Homo sapiens KIF2B (Kinesin-like protein KIF2B)

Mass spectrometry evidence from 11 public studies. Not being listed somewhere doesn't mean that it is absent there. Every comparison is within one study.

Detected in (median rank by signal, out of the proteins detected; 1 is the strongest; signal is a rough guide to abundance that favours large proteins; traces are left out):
sperm	rank 3000 of 6300 (2 studies, 1900 to 4200)
testis	rank 3100 of 5700 (1 study)
SW1990 cells	rank 4800 of 7000 (1 study)
LM2 cells	rank 4900 of 7100 (1 study)
iPSC-derived macrophages	rank 5500 of 9100 (1 study)

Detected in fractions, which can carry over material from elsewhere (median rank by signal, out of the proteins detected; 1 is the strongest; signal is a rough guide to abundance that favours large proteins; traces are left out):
HUVEC, extracellular matrix deposit	rank 410 of 1700 (1 study)

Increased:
human Calu-3 cells; SARS-CoV-2 infection (24 h) vs mock: 1.6x (n=3)
human MDA-MB-231 breast cancer cells; CD44 siRNA knockdown vs control: 1.8x (n=3)
human MDA-MB-468 breast cancer cells; CD44 siRNA knockdown vs control: 2.4x (n=3)

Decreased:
human GSC456 glioblastoma stem cells; YRDC knockdown vs control knockdown, both in high threonine medium: 1.7x (n=4)
primary human myotubes differentiated in culture from skeletal muscle myoblasts in serum-free medium; day 10 vs day 1 of differentiation, without IGF1: 1.6x (n=4)
primary human myotubes differentiated in culture from skeletal muscle myoblasts in serum-free medium; day 10 vs day 1 of differentiation, with IGF1: 1.6x (n=4)